# Solanum lycopersicum glycine--tRNA ligase (LOC101257430)

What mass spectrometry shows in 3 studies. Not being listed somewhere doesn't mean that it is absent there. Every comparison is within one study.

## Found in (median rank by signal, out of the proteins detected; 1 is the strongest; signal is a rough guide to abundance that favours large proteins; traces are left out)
* stamen; #230 of 2100 (1 study)
* leaf; #870 of 2100 (1 study)

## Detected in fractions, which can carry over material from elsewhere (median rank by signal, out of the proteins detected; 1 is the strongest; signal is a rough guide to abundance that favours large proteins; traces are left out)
* phloem exudate; #330 of 1900 (1 study)